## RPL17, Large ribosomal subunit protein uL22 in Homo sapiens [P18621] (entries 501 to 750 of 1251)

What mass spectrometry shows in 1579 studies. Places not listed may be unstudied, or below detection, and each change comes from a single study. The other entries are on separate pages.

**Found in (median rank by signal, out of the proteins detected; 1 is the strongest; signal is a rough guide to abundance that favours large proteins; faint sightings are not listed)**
• MCF7 and T47D cells [rank 540 of 7400 (1 study)]
• cytotrophoblast progenitor cells [rank 340 of 2900 (1 study)]
• TT cells [rank 570 of 8100 (1 study)]
• ALL-SIL cells [rank 360 of 3300 (1 study)]
• spleen [rank 360 of 3200 (1 study)]
• 451Lu cells [rank 400 of 4000 (1 study)]
• UMRC-2 cells [rank 310 of 2400 (1 study)]
• iPSC-derived neural cells [rank 580 of 8300 (1 study)]
• A549-hACE2 cells [rank 520 of 6700 (1 study)]
• SW480 and SW620 cells [rank 390 of 3700 (1 study)]
• PC-3 and PC-3M cells [rank 330 of 2600 (1 study)]
• RPTEC/TERT1 cells [rank 370 of 3300 (2 studies, 230 to 510)]
• EBC-1 cells [rank 450 of 5000 (2 studies, 100 to 800)]
• Mast97 cells [rank 600 of 8700 (1 study)]
• EA.hy926 cells [rank 580 of 7900 (2 studies, 340 to 810)]
• MRC-5 cells [rank 320 of 2400 (2 studies, 200 to 430)]
• SaOS-2 cells [rank 540 of 7000 (1 study)]
• dentate gyrus [rank 460 of 4900 (1 study)]
• triple-negative breast cancer cells [rank 310 of 2300 (1 study)]
• CHLA-266 cells [rank 340 of 2700 (1 study)]
• embryo [rank 230 of 1200 (1 study)]
• iPSC-derived microglia [rank 460 of 4800 (4 studies, 340 to 940)]
• UM-UC-3 cells [rank 430 of 4100 (2 studies, 180 to 680)]
• LN-229 cells [rank 290 of 2000 (2 studies, 220 to 370)]
• brown adipocytes [rank 370 of 3100 (1 study)]
• OCI cells [rank 360 of 2900 (1 study)]
• TEX cells [rank 550 of 6800 (1 study)]
• pericytes (Homo sapiens with Severe acute respiratory syndrome coronavirus 2) [rank 540 of 6500 (1 study)]
• colon organoids [rank 390 of 3300 (3 studies, 140 to 790)]
• H1792 cells [rank 360 of 2900 (1 study)]
• Caki-2 cells [rank 310 of 2100 (2 studies, 220 to 390)]
• C1R cells [rank 320 of 2200 (1 study)]
• ovarian clear cell carcinoma cells [rank 530 of 6100 (1 study)]
• MKL-1 cells (Homo sapiens with Merkel cell polyomavirus) [rank 420 of 3900 (1 study)]
• esophagus [rank 360 of 2800 (6 studies, 110 to 790)]
• MUTZ-3 cells [rank 440 of 4200 (1 study)]
• NUGC cells [rank 320 of 2200 (1 study)]
• myospheres [rank 340 of 2500 (1 study)]
• intestinal organoid monolayers (Homo sapiens with microbial community) [rank 550 of 6300 (1 study)]
• A549 cells (Homo sapiens with Influenza B virus) [rank 500 of 5300 (1 study)]
• bone marrow stromal cells [rank 360 of 2800 (2 studies, 310 to 420)]
• Capan-2 cells [rank 340 of 2400 (3 studies, 270 to 380)]
• germinal vesicle oocytes [rank 540 of 6000 (1 study)]
• podocytes [rank 360 of 2700 (2 studies, 270 to 440)]
• iPS cells [rank 400 of 3400 (5 studies, 120 to 490)]
• C3A cells [rank 410 of 3400 (1 study)]
• cerebral organoids [rank 510 of 5400 (9 studies, middle half 410 to 780)]
• esophageal epithelium [rank 350 of 2500 (1 study)]
• pericytes (Homo sapiens with Human immunodeficiency virus 1 with Severe acute respiratory syndrome coronavirus 2) [rank 570 of 6500 (1 study)]
• amnion [rank 320 of 2100 (1 study)]
• giant cell tumor of bone cells [rank 600 of 7000 (1 study)]
• internal thoracic artery endothelial cells [rank 390 of 3000 (1 study)]
• interventricular septum [rank 520 of 5400 (1 study)]
• GP2d cells [rank 560 of 6200 (1 study)]
• Ewing sarcoma cells [rank 610 of 7300 (1 study)]
• lung tumor [rank 460 of 4100 (4 studies, 190 to 1200)]
• 2102Ep cells [rank 400 of 3200 (1 study)]
• neuroepithelial stem cells [rank 410 of 3200 (1 study)]
• patient-derived glioblastoma cells [rank 460 of 4100 (1 study)]
• skin tumor [rank 430 of 3500 (2 studies, 300 to 560)]
• colorectal adenoma [rank 530 of 5200 (2 studies, 490 to 560)]
• induced neurons [rank 560 of 5900 (5 studies, 170 to 2700)]
• LOUCY cells [rank 440 of 3600 (1 study)]
• Huh-7 Lunet cells [rank 380 of 2700 (1 study)]
• A673 cells [rank 570 of 5900 (2 studies, 310 to 820)]
• iPSC-derived midbrain dopaminergic neurons [rank 610 of 6800 (2 studies, 210 to 1000)]
• tonsil [rank 450 of 3600 (2 studies, 360 to 540)]
• peripheral blood mononuclear cells [rank 580 of 5900 (5 studies, 260 to 2700)]
• primary hepatocytes [rank 530 of 4900 (3 studies, 470 to 660)]
• urothelial tumor cells [rank 460 of 3700 (1 study)]
• hepatocytes [rank 450 of 3500 (7 studies, 210 to 690)]
• gingiva [rank 290 of 1400 (1 study)]
• NCH82 cells [rank 390 of 2600 (1 study)]
• CD8+ T cells [rank 370 of 2400 (4 studies, 210 to 410)]
• colon [rank 460 of 3500 (8 studies, middle half 340 to 670)]
• iPSC-derived neural stem cells [rank 300 of 1500 (1 study)]
• iPSC-derived astrocytes (Homo sapiens with JC polyomavirus) [rank 670 of 7600 (1 study)]
• urothelial tumoroids [rank 480 of 3800 (1 study)]
• HepaRG cells [rank 370 of 2200 (3 studies, 240 to 530)]
• HCC827 cells [rank 520 of 4500 (2 studies, 460 to 580)]
• iPSC-derived neural stem cells (Homo sapiens with Zika virus) [rank 300 of 1500 (1 study)]
• monocyte-derived macrophages [rank 490 of 3900 (10 studies, middle half 380 to 640)]
• midbrain organoids [rank 630 of 6300 (1 study)]
• low-density neutrophils [rank 450 of 3200 (1 study)]
• muscle-tendon tissue [rank 440 of 3000 (1 study)]
• mesangial cells [rank 660 of 6800 (1 study)]
• uterine fluid [rank 400 of 2400 (1 study)]
• exocrine pancreas parenchyma [rank 400 of 2500 (1 study)]
• pancreatic ductal adenocarcinoma cells [rank 310 of 1400 (1 study)]
• breast tumor [rank 470 of 3200 (9 studies, middle half 350 to 530)]
• urinary bladder [rank 460 of 3100 (2 studies, 370 to 540)]
• tumor-associated macrophages [rank 560 of 4700 (2 studies, 500 to 630)]
• WaGa cells (Homo sapiens with Merkel cell polyomavirus) [rank 530 of 4200 (1 study)]
• BT-474 cells [rank 630 of 5800 (4 studies, 160 to 1300)]
• monocytes [rank 450 of 2900 (4 studies, 370 to 590)]
• CFPAC-1 cells [rank 390 of 2200 (2 studies, 340 to 450)]
• GAMG cells [rank 700 of 7000 (2 studies, 240 to 1200)]
• olfactory mucosa [rank 490 of 3300 (1 study)]
• bone marrow mesenchymal stem cells [rank 530 of 4000 (3 studies, 450 to 620)]
• stem cell-derived islets [rank 580 of 4700 (1 study)]
• ReN-derived astrocytes [rank 410 of 2300 (1 study)]
• colorectal tumor [rank 540 of 4000 (5 studies, 360 to 1100)]
• C-33 A cells [rank 310 of 1400 (1 study)]
• ascending colon [rank 410 of 2300 (1 study)]
• epidermis [rank 330 of 1400 (4 studies, 180 to 410)]
• NCI-H1568 cells [rank 730 of 7200 (1 study)]
• cortex-derived Silk-Ovarioids [rank 210 of 580 (1 study)]
• mammary xenograft tumor (Homo sapiens with Mus musculus) [rank 790 of 8100 (1 study)]
• foreskin fibroblasts [rank 480 of 3000 (3 studies, 180 to 1100)]
• patient-derived tumoroids [rank 720 of 6600 (1 study)]
• osteosarcoma cells [rank 740 of 7100 (1 study)]
• synovial fibroblasts [rank 560 of 4100 (2 studies, 490 to 640)]
• SGBS preadipocytes [rank 450 of 2600 (1 study)]
• ABC-1 cells [rank 510 of 3300 (1 study)]
• H292 cells [rank 360 of 1700 (1 study)]
• prostate tumor xenograft [rank 340 of 1500 (1 study)]
• differentiated SH-SY5Y cells [rank 320 of 1300 (1 study)]
• stem cell-derived cardiomyocyte aggregates [rank 560 of 4000 (1 study)]
• HPAC cells [rank 440 of 2400 (3 studies, 220 to 460)]
• CD8+ T cell clones [rank 480 of 2800 (1 study)]
• CHME3 cells [rank 550 of 3800 (1 study)]
• ovarian carcinoma [rank 600 of 4400 (1 study)]
• vertebra bone marrow [rank 660 of 5400 (1 study)]
• pancreatic islets [rank 650 of 5200 (2 studies, 580 to 720)]
• MOLT-4 cells [rank 680 of 5600 (2 studies, 390 to 960)]
• cortical neurons [rank 420 of 2200 (1 study)]
• skin [rank 510 of 3200 (12 studies, middle half 380 to 710)]
• ileum [rank 540 of 3500 (1 study)]
• SW1990 cells [rank 770 of 7000 (1 study)]
• MDA-MB-436 cells [rank 370 of 1600 (1 study)]
• maternal-fetal contact region [rank 320 of 1200 (1 study)]
• medulla-derived Silk-Ovarioids [rank 220 of 580 (1 study)]
• RERF-LC-KJ cells [rank 530 of 3300 (1 study)]
• frontal lobe [rank 510 of 3000 (1 study)]
• PeTa cells [rank 570 of 3700 (1 study)]
• monocytes (Homo sapiens with Zika virus) [rank 500 of 2800 (1 study)]
• placental villi (Homo sapiens with Zika virus) [rank 540 of 3200 (1 study)]
• teratoma [rank 560 of 3400 (1 study)]
• hepatocyte spheroids [rank 540 of 3200 (3 studies, 420 to 560)]
• RMG-1 cells [rank 490 of 2500 (1 study)]
• adrenal gland [rank 770 of 6300 (3 studies, 730 to 4300)]
• glioblastoma tumor [rank 540 of 3100 (1 study)]
• lymphoblastoid cells [rank 580 of 3600 (2 studies, 510 to 650)]
• HCCLM3 cells [rank 740 of 5800 (1 study)]
• jejunal enteroids [rank 790 of 6700 (1 study)]
• monocyte-derived dendritic cells [rank 450 of 2100 (1 study)]
• UPMD2 cells [rank 540 of 3200 (1 study)]
• distal colon [rank 390 of 1600 (1 study)]
• LM2 cells [rank 840 of 7400 (1 study)]
• T-ALL cells [rank 680 of 4800 (2 studies, 630 to 720)]
• 3D bone model [rank 570 of 3300 (1 study)]
• fibroblasts (Homo sapiens with Murine respirovirus) [rank 840 of 7300 (1 study)]
• liver [rank 670 of 4700 (21 studies, middle half 530 to 830)]
• endometrial stromal cells [rank 350 of 1300 (1 study)]
• synovial membrane [rank 830 of 7000 (1 study)]
• skull bone marrow [rank 660 of 4300 (1 study)]
• iPSC-derived cortical neurons [rank 740 of 5500 (2 studies, 280 to 1200)]
• air-liquid interface bronchial epithelial cultures (Homo sapiens with Rhinovirus C) [rank 440 of 1900 (1 study)]
• HCC38 cells [rank 310 of 960 (1 study)]
• embryoid bodies [rank 860 of 7200 (1 study)]
• SNU-387 cells [rank 810 of 6300 (2 studies, 260 to 1400)]
• proximal colon [rank 400 of 1600 (1 study)]
• ventricular zone [rank 520 of 2600 (1 study)]
• skeletal muscle myotubes [rank 610 of 3400 (2 studies, 330 to 890)]
• skeletal muscle fibers [rank 480 of 2200 (7 studies, 370 to 1200)]
• intestine [rank 510 of 2400 (2 studies, 340 to 680)]
• menstrual blood-derived mesenchymal stem cells [rank 370 of 1300 (1 study)]
• placental villi [rank 600 of 3200 (1 study)]
• cortical organoids [rank 740 of 4800 (5 studies, 580 to 1300)]
• thyroid gland [rank 670 of 4000 (3 studies, 640 to 960)]
• BT12 cells [rank 510 of 2400 (1 study)]
• iPSC-derived neural stem cells (Homo sapiens with Dengue virus) [rank 410 of 1500 (1 study)]
• acute myeloid leukemia cells [rank 700 of 4300 (1 study)]
• epidermal keratinocytes [rank 580 of 2900 (3 studies, 230 to 600)]
• OE19 cells [rank 610 of 3200 (1 study)]
• intracellular in epithelial cells (Pseudomonas aeruginosa with Homo sapiens) [rank 700 of 4200 (1 study)]
• olfactory bulb [rank 630 of 3300 (1 study)]
• MDA-MB-231-LM2 cells [rank 820 of 5600 (1 study)]
• osteoblasts [rank 930 of 7100 (1 study)]
• SiHa cells [rank 420 of 1400 (1 study)]
• Kasumi-1 cells [rank 740 of 4500 (3 studies, 180 to 1300)]
• pancreatic tumor epithelium [rank 620 of 3200 (1 study)]
• myocardium [rank 600 of 2800 (1 study)]
• duodenum [rank 410 of 1300 (2 studies, 320 to 500)]
• pancreatic duct-like organoids [rank 810 of 5200 (2 studies, 650 to 970)]
• 2-cell embryo [rank 880 of 6100 (1 study)]
• NCI-H929 cells [rank 1000 of 8500 (1 study)]
• ileal surface epithelium [rank 370 of 1100 (1 study)]
• anterior lens capsule [rank 860 of 5500 (1 study)]
• retinal pigment epithelium [rank 980 of 7100 (1 study)]
• Tig120 fibroblasts [rank 680 of 3500 (1 study)]
• ovary [rank 560 of 2300 (1 study)]
• thoracic aorta [rank 970 of 6800 (1 study)]
• coronary artery [rank 350 of 880 (1 study)]
• Patu-T cells [rank 620 of 2800 (1 study)]
• endothelial cells [rank 610 of 2700 (2 studies, 350 to 870)]
• trophectoderm stem cells [rank 650 of 3000 (1 study)]
• lung [rank 680 of 3200 (8 studies, middle half 430 to 860)]
• cortical plate [rank 610 of 2600 (1 study)]
• RT-112 cells [rank 610 of 2600 (2 studies, 220 to 1000)]
• choroid plexus organoids [rank 970 of 6300 (1 study)]
• iPSC-derived neuronal cells [rank 1100 of 7600 (1 study)]
• reticulocytes [rank 420 of 1200 (1 study)]
• tumor [rank 980 of 6200 (1 study)]
• liver spheroids [rank 770 of 3700 (2 studies, 440 to 1100)]
• umbilical cord blood [rank 590 of 2200 (1 study)]
• iPSC-derived cardioids [rank 860 of 4600 (1 study)]
• 92-1 cells [rank 700 of 2900 (1 study)]
• circulating osteoprogenitor cells [rank 690 of 2900 (1 study)]
• breast [rank 660 of 2600 (5 studies, 420 to 1700)]
• thyroid [rank 590 of 2000 (2 studies, 460 to 720)]
• paraganglioma [rank 760 of 3500 (1 study)]
• jejunal enterocytes [rank 1000 of 6200 (1 study)]
• vertebral bone [rank 250 of 360 (1 study)]
• BJ fibroblasts [rank 660 of 2500 (1 study)]
• kidney tubulointerstitium [rank 1100 of 6800 (1 study)]
• tumor interstitial fluid [rank 630 of 2200 (1 study)]
• 3D intestinal model [rank 440 of 1100 (1 study)]
• SUIT-2.028 cells [rank 560 of 1700 (1 study)]
• aortic valve [rank 840 of 3800 (1 study)]
• dermal interstitial fluid [rank 480 of 1300 (1 study)]
• semen [rank 570 of 1800 (1 study)]
• glomeruli [rank 840 of 3800 (2 studies, 450 to 1200)]
• iPSC-derived retinal pigment epithelium [rank 1200 of 7600 (1 study)]
• glioblastoma cells [rank 820 of 3600 (7 studies, 230 to 1200)]
• SiHa cells (Homo sapiens with Human papillomavirus type 16) [rank 860 of 3900 (1 study)]
• nasal mucosa [rank 670 of 2400 (2 studies, 590 to 760)]
• adipocytes [rank 840 of 3700 (2 studies, 560 to 1100)]
• medulloblastoma [rank 1200 of 7700 (2 studies, 470 to 2000)]
• outer foreskin [rank 340 of 600 (1 study)]
• skin dermal-epidermal junction [rank 420 of 920 (1 study)]
• right atrium [rank 1000 of 5200 (2 studies, 840 to 1200)]
• inner foreskin [rank 340 of 580 (1 study)]
• visceral adipose tissue [rank 690 of 2400 (2 studies, 520 to 860)]
• chronic lymphocytic leukemia cells [rank 910 of 4000 (2 studies, 200 to 1600)]
• pancreatic stroma [rank 640 of 2000 (1 study)]
• bone marrow leukemic blasts [rank 670 of 2200 (1 study)]
• soleus muscle [rank 980 of 4700 (2 studies, 740 to 1200)]
• UPMM3 cells [rank 820 of 3200 (1 study)]
• bile duct [rank 760 of 2800 (2 studies, 390 to 1100)]
• jejunal mucosa [rank 1200 of 6400 (1 study)]
• SCC13 cells [rank 970 of 4400 (1 study)]
• brainstem [rank 930 of 4000 (1 study)]
• saliva [rank 510 of 1200 (1 study)]
• cultured breast cell line [rank 1200 of 6900 (1 study)]
• NCI-H292 cells [rank 660 of 2000 (1 study)]
• sonicate fluid [rank 770 of 2700 (1 study)]
• tear fluid [rank 810 of 3000 (5 studies, 560 to 1400)]
• neural stem cell spheroids [rank 770 of 2600 (1 study)]
• premotor cortex [rank 910 of 3700 (1 study)]